## A4GALT – Lactosylceramide 4-alpha-galactosyltransferase, Homo sapiens

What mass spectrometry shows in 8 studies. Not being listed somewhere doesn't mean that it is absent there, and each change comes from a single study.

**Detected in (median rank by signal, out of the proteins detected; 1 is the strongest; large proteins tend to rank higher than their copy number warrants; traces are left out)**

- cerebrospinal fluid — #820 of 1200 (1 study)
- carotid artery — #1200 of 2200 (1 study)
- carotid atherosclerotic plaque — #2500 of 4400 (1 study)

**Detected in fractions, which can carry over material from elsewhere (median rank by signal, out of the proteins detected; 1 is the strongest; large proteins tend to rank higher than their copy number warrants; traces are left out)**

- cerebrospinal fluid, extracellular vesicles — #320 of 1300 (1 study)

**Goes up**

- squamous cell carcinoma vs adenocarcinoma, in early-stage non-small cell lung cancer tumours: 1.4x (n=32)
- IL-1β priming vs unprimed, in conditioned medium of placenta-derived mesenchymal stromal cells from human donors: 2.4x (n=3)

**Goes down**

- iPSC 201B7 vs parental dermal fibroblasts, in human induced pluripotent stem cells 201B7 vs human dermal fibroblasts HDF1388 in culture: 5.1x (n=3)

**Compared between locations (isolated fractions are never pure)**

- late vs early endosomes, infected without amphotericin B, in Homo sapiens A549 cells: 2.7x lower (n=3)
- extracellular vesicles vs input CSF, in Homo sapiens cerebrospinal fluid: 21x higher (n=2, technical repeats)